Title: Fumarylacetoacetase (FAH) in Homo sapiens (entries 1 to 234 of 939)

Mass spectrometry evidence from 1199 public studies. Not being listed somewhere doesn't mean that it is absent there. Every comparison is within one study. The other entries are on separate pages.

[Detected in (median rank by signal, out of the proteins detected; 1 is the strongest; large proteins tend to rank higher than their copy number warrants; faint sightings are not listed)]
mammary xenograft tumor (Homo sapiens with Mus musculus); rank 84 of 8100 (1 study)
primary hepatocytes; rank 160 of 4900 (3 studies, 120 to 160)
MDA-MB-415 cells; rank 170 of 4000 (1 study)
liver; rank 190 of 4700 (21 studies, middle half 130 to 320)
lymph node perfusate; rank 110 of 1500 (1 study)
hepatocytes; rank 170 of 3500 (7 studies, 140 to 420)
bile; rank 140 of 2000 (2 studies, 120 to 170)
cholangiocytes; rank 280 of 7500 (1 study)
MEG-01 cells; rank 310 of 7300 (2 studies, 120 to 510)
subcutaneous adipose tissue; rank 230 of 3100 (4 studies, 91 to 340)
choroid plexus organoids; rank 350 of 6300 (1 study)
adipocytes; rank 270 of 3700 (2 studies, 110 to 420)
imBMEP-A cells; rank 290 of 3500 (1 study)
visceral adipose tissue; rank 230 of 2300 (3 studies, 100 to 410)
MFM223 and MDA-MB-231 cells; rank 410 of 6900 (1 study)
hepatocyte spheroids; rank 280 of 3200 (3 studies, 270 to 300)
ME-1 cells; rank 420 of 5800 (1 study)
C3A cells; rank 340 of 3400 (1 study)
U937 cells; rank 420 of 5400 (6 studies, 260 to 1100)
pericytes; rank 460 of 6500 (1 study)
UPMD2 cells; rank 330 of 3200 (1 study)
HepaRG cells; rank 290 of 2200 (3 studies, 200 to 400)
HEL cells; rank 450 of 5500 (1 study)
lens; rank 190 of 880 (2 studies, 140 to 230)
high-grade glioma; rank 440 of 4600 (1 study)
renal proximal tubular epithelial cells (Homo sapiens with BK polyomavirus); rank 560 of 7500 (1 study)
renal proximal tubular epithelial cells; rank 570 of 7500 (1 study)
epithelial cells; rank 370 of 2900 (1 study)
kidney; rank 370 of 2700 (10 studies, middle half 300 to 460)
pericytes (Homo sapiens with Severe acute respiratory syndrome coronavirus 2); rank 580 of 6500 (1 study)
adrenal gland; rank 600 of 6900 (2 studies, 530 to 660)
pericytes (Homo sapiens with Human immunodeficiency virus 1 with Severe acute respiratory syndrome coronavirus 2); rank 590 of 6500 (1 study)
SKM-1 cells; rank 580 of 6000 (1 study)
U1 cells (Homo sapiens with Human immunodeficiency virus 1); rank 600 of 6400 (1 study)
HEL92.1.7 cells; rank 580 of 5800 (1 study)
kidney tubulointerstitium; rank 630 of 6800 (1 study)
peripheral blood leukocytes; rank 500 of 4100 (1 study)
UMRC-2 cells; rank 390 of 2400 (1 study)
skin-derived mast cells; rank 520 of 4100 (1 study)
kidney cortex; rank 570 of 4600 (2 studies, 400 to 750)
EGI-1 cells; rank 640 of 5800 (1 study)
adipose tissue mast cells; rank 460 of 3000 (1 study)
articular chondrocytes; rank 730 of 7200 (1 study)
metastatic pancreatic ductal adenocarcinoma tumor; rank 720 of 7000 (1 study)
MM6 cells; rank 670 of 5900 (1 study)
anterior lens capsule; rank 660 of 5500 (1 study)
AML blasts; rank 680 of 5800 (2 studies, 250 to 1100)
platelets; rank 510 of 3100 (7 studies, 360 to 790)
liver metastasis; rank 770 of 7000 (1 study)
H460 cells; rank 740 of 6500 (1 study)
VL-17A cells; rank 730 of 6100 (1 study)
thoracic aorta; rank 780 of 6800 (1 study)
adrenal medulla; rank 470 of 2400 (1 study)
K562 cells; rank 730 of 5900 (23 studies, middle half 620 to 880)
carotid artery; rank 440 of 2200 (1 study)
WM239A cells; rank 810 of 7200 (1 study)
H441 cells; rank 840 of 7700 (2 studies, 660 to 1000)
glomeruli; rank 600 of 3800 (2 studies, 420 to 770)
red blood cells; rank 220 of 490 (7 studies, 83 to 350)
H1792 cells; rank 530 of 2900 (1 study)
HMy2.C1R cells; rank 880 of 7700 (1 study)
SET-2 cells; rank 780 of 5900 (1 study)
synovial membrane; rank 850 of 7000 (1 study)
mammary gland; rank 320 of 950 (1 study)
Caki-2 cells; rank 480 of 2100 (2 studies, 340 to 610)
skin mast cells; rank 570 of 2900 (1 study)
cerebral thrombus; rank 240 of 530 (1 study)
PL-21 cells; rank 820 of 5700 (1 study)
CD8+ CAR-T cells; rank 860 of 6400 (1 study)
HepAD38 cells; rank 720 of 4400 (1 study)
iPSC-derived macrophages; rank 730 of 4500 (4 studies, 370 to 960)
HepG2 cells; rank 840 of 5800 (19 studies, middle half 760 to 1300)
CD34+ hematopoietic stem/progenitor cells; rank 920 of 7000 (1 study)
AMO-1 cells; rank 800 of 5300 (1 study)
SK-MEL-28 cells; rank 930 of 7000 (2 studies, 830 to 1000)
melanoma; rank 960 of 7300 (3 studies, 780 to 1900)
iPSC-derived endothelial cells; rank 930 of 6700 (1 study)
vertebral bone marrow; rank 310 of 760 (1 study)
surgical drain fluid; rank 470 of 1700 (1 study)
leukemic stem/progenitor cells; rank 1000 of 7800 (1 study)
PSN1 cells; rank 1100 of 8900 (1 study)
Mono-Mac-6 cells; rank 890 of 6000 (1 study)
thrombus; rank 480 of 1800 (2 studies, 320 to 650)
hematopoietic stem cells; rank 690 of 3500 (1 study)
blood; rank 360 of 950 (3 studies, 110 to 1100)
microglia; rank 1000 of 7200 (1 study)
A-498 cells; rank 870 of 5300 (2 studies, 580 to 1200)
CHP-212 cells; rank 520 of 1900 (1 study)
U-87 MG cells; rank 860 of 5200 (4 studies, 660 to 1600)
OCI cells; rank 640 of 2900 (1 study)
prostate tumor orthograft (Homo sapiens with Mus musculus); rank 660 of 3000 (1 study)
mobilized peripheral blood CD34+ cells; rank 1100 of 8300 (1 study)
brown adipocytes; rank 670 of 3100 (1 study)
UT-7 cells; rank 940 of 5900 (1 study)
blood serum; rank 260 of 450 (1 study)
NCI-H929 cells; rank 1100 of 8500 (1 study)
drain fluid; rank 480 of 1500 (1 study)
iPSC-derived microglia; rank 870 of 4800 (4 studies, 620 to 1000)
CD4+ CAR-T cells; rank 900 of 5100 (1 study)
MOLM-13 cells; rank 880 of 4800 (4 studies, 570 to 1100)
SNU-387 cells; rank 1000 of 6300 (2 studies, 720 to 1300)
MUTZ-3 cells; rank 840 of 4200 (1 study)
blood neutrophils; rank 800 of 3800 (9 studies, middle half 510 to 950)
AML cells; rank 1000 of 6000 (3 studies, 410 to 3200)
glomerulus; rank 560 of 1800 (4 studies, 380 to 880)
brainstem; rank 830 of 4000 (1 study)
skin tumor; rank 1100 of 6500 (1 study)
PLB-985 cells; rank 1000 of 5900 (1 study)
MNT-1 cells; rank 1000 of 5800 (2 studies, 660 to 1400)
bone marrow stromal stem cells; rank 830 of 3700 (1 study)
RPE1 cells; rank 750 of 3000 (5 studies, 640 to 1100)
MV4-11 cells; rank 1100 of 6300 (6 studies, 360 to 1200)
breast; rank 650 of 2300 (6 studies, 400 to 1300)
liver spheroids; rank 830 of 3700 (2 studies, 460 to 1200)
tubulointerstitium; rank 490 of 1300 (1 study)
HCC827 cells; rank 920 of 4500 (2 studies, 420 to 1400)
92-1 cells; rank 740 of 2900 (1 study)
THP-1 macrophages (Homo sapiens with Vaccinia virus); rank 1200 of 7200 (1 study)
HEK293T cells (Homo sapiens with Severe acute respiratory syndrome coronavirus 2); rank 1000 of 5200 (1 study)
mitral valve; rank 760 of 3000 (1 study)
sputum; rank 710 of 2600 (1 study)
bone marrow; rank 880 of 3800 (2 studies, 460 to 1300)
T cells; rank 860 of 3700 (4 studies, 750 to 1000)
HCC1937 cells; rank 900 of 4100 (1 study)
CD34+ bone marrow cells; rank 910 of 4100 (1 study)
BJ-5ta cells; rank 1100 of 6400 (1 study)
OCI-AML5 cells; rank 1100 of 5900 (1 study)
SNU-423 cells; rank 1200 of 6600 (1 study)
blood plasma; rank 450 of 930 (5 studies, 400 to 830)
bone marrow leukemic blasts; rank 680 of 2200 (1 study)
mesenchymal stem cells; rank 1200 of 6300 (3 studies, 880 to 1900)
bronchoalveolar lavage fluid; rank 640 of 1900 (2 studies, 590 to 700)
jejunal enteroids; rank 1200 of 6700 (1 study)
cytotrophoblast progenitor cells; rank 800 of 2900 (1 study)
SCC61 cells; rank 860 of 3300 (1 study)
Caco-2 cells; rank 1000 of 4900 (4 studies, 880 to 2100)
SIG-M5 cells; rank 1100 of 5800 (1 study)
THP-1 cells; rank 1000 of 4400 (18 studies, middle half 830 to 1400)
CD4+ T cells; rank 1300 of 7700 (3 studies, 870 to 4500)
peripheral blood leukemia cells; rank 1100 of 5600 (3 studies, 1100 to 1200)
PC-3 cells; rank 1200 of 6600 (8 studies, middle half 1200 to 2000)
CD8+ T cell clones; rank 820 of 2800 (1 study)
skull bone marrow; rank 1000 of 4300 (1 study)
hCMEC/D3 cells; rank 1200 of 5500 (2 studies, 1100 to 1200)
cervical squamous cell carcinoma cells; rank 1200 of 6300 (1 study)
jejunal enterocytes; rank 1200 of 6200 (1 study)
thyroid gland; rank 990 of 4000 (3 studies, 800 to 1300)
prostate cancer cells; rank 1400 of 8400 (2 studies, 1400 to 1500)
bone marrow plasma cells; rank 1100 of 4900 (2 studies, 890 to 1300)
liver microtissues; rank 580 of 1300 (1 study)
feces; rank 390 of 610 (1 study)
EOL-1 cells; rank 1200 of 5900 (1 study)
sweat; rank 490 of 920 (2 studies, 480 to 500)
KBM-7 cells; rank 1400 of 7500 (1 study)
iPSC-derived midbrain progenitor cells; rank 1300 of 6700 (1 study)
synovial fibroblasts; rank 1000 of 4100 (2 studies, 820 to 1200)
SNU-475 cells; rank 520 of 1000 (1 study)
left atrium; rank 1200 of 5300 (1 study)
ML-2 cells; rank 1200 of 5800 (1 study)
jejunal mucosa; rank 1300 of 6400 (1 study)
peripheral blood AML blasts; rank 1200 of 5500 (1 study)
KG-1 cells; rank 1300 of 6000 (1 study)
AsPC-1 cells; rank 1000 of 4000 (3 studies, 790 to 1400)
MM.1S cells; rank 1200 of 5600 (8 studies, middle half 1100 to 1300)
myocardium; rank 880 of 2800 (1 study)
prostate; rank 1100 of 4700 (2 studies, 1000 to 1200)
kidney tubular epithelial cells; rank 1600 of 9200 (1 study)
SGBS preadipocytes; rank 850 of 2600 (1 study)
acute myeloid leukemia cells; rank 1100 of 4300 (1 study)
right ventricle myocardium; rank 860 of 2600 (1 study)
circulating osteoprogenitor cells; rank 900 of 2900 (1 study)
monocyte-derived macrophages; rank 1200 of 5000 (8 studies, middle half 1000 to 1500)
gingival fibroblasts (Homo sapiens with Human alphaherpesvirus 1); rank 1200 of 5200 (1 study)
pelvis; rank 1200 of 5400 (1 study)
PEER cells; rank 990 of 3400 (1 study)
mural thrombus; rank 710 of 1700 (1 study)
NB4 cells; rank 1200 of 4900 (2 studies, 760 to 1600)
urothelial cells; rank 1500 of 7500 (1 study)
T2 cells; rank 1200 of 4700 (1 study)
LS180 cells; rank 1800 of 11000 (1 study)
neutrophils; rank 940 of 3100 (4 studies, 800 to 1000)
HEK293A cells; rank 1100 of 4400 (1 study)
ovarian tumor; rank 1500 of 7300 (3 studies, 1100 to 1700)
Huh1 cells; rank 1300 of 5900 (2 studies, 1100 to 1500)
heart left ventricle; rank 1300 of 5500 (3 studies, 900 to 2400)
SK-HEP-1 cells; rank 1000 of 3600 (1 study)
breast tumor; rank 1100 of 3700 (8 studies, middle half 780 to 1400)
Tig120 fibroblasts; rank 1000 of 3500 (1 study)
hTERT RPE-1 cells; rank 1500 of 7100 (3 studies, 1200 to 1700)
OPM-2 cells; rank 1600 of 8100 (1 study)
3D bone model; rank 1000 of 3300 (1 study)
OCI-AML2 cells; rank 1300 of 5200 (2 studies)
skeletal muscle; rank 890 of 2600 (12 studies, middle half 790 to 1100)
urothelial cells (Homo sapiens with BK polyomavirus); rank 1500 of 7500 (1 study)
THP-1 macrophages; rank 1000 of 3200 (11 studies, middle half 720 to 1300)
NCI-H2030 cells; rank 1300 of 5600 (2 studies, 1200 to 1500)
cultured adipocytes; rank 1400 of 6000 (1 study)
SK-MEL-239 cells; rank 1200 of 4700 (1 study)
SK-BR-3 cells; rank 1300 of 5600 (3 studies, 1300 to 3200)
SCaBER cells; rank 1300 of 5400 (1 study)
Kasumi-1 cells; rank 1200 of 4500 (3 studies, 990 to 1300)
cancer-associated fibroblasts; rank 1500 of 6700 (2 studies, 1200 to 1700)
IMR-90 cells; rank 1600 of 7500 (1 study)
exocrine pancreas; rank 1400 of 5800 (2 studies, 1100 to 1600)
RPMI-8226 cells; rank 1400 of 6200 (2 studies, 1100 to 1800)
BJ fibroblasts; rank 910 of 2500 (1 study)
HFFF-TERT fibroblasts (Homo sapiens with human cytomegalovirus); rank 1400 of 5800 (1 study)
skull; rank 1200 of 4200 (2 studies, 920 to 1500)
lung tumor; rank 1400 of 5700 (4 studies, 1200 to 1600)
prostate cancer organoids; rank 1600 of 7100 (1 study)
bone marrow mesenchymal stem cells; rank 1200 of 4000 (3 studies, 570 to 3300)
blood platelets; rank 810 of 1900 (2 studies, 780 to 830)
olfactory neuroepithelial cells; rank 1000 of 2900 (1 study)
Panc-1 cells; rank 1400 of 5300 (7 studies, 1100 to 2500)
iPSC-derived myoblasts; rank 1400 of 5700 (1 study)
pancreatic cancer cell lines; rank 1100 of 3500 (1 study)
BT-20 cells; rank 1500 of 6000 (2 studies, 570 to 2300)
UPMM2 cells; rank 1000 of 3000 (1 study)
reticulocytes; rank 640 of 1200 (1 study)
HL-60 cells; rank 1300 of 4600 (6 studies, 370 to 2000)
LNCaP cells; rank 1500 of 6000 (7 studies, 280 to 2700)
pancreas; rank 1300 of 4500 (5 studies, 960 to 1600)
carotid atherosclerotic plaque; rank 1100 of 3000 (2 studies, 900 to 1200)
SK-MEL-2 cells; rank 1600 of 6600 (1 study)
AGS cells; rank 1400 of 5300 (3 studies, 1400 to 2200)
olfactory bulb; rank 1100 of 3000 (2 studies)
lung adenocarcinoma; rank 1300 of 4800 (2 studies, 710 to 2000)
mature monocyte-derived dendritic cells; rank 1200 of 3800 (1 study)
left ventricle myocardium; rank 1000 of 2700 (2 studies, 950 to 1100)
limbal epithelial stem cells; rank 1200 of 4100 (1 study)
A2780 cells; rank 1500 of 6100 (4 studies, 1100 to 2000)
pelvis bone marrow; rank 1400 of 5500 (1 study)
bone marrow reticulocytes; rank 810 of 1700 (1 study)
lymphoblastoid cells; rank 1200 of 3600 (2 studies, 1100 to 1200)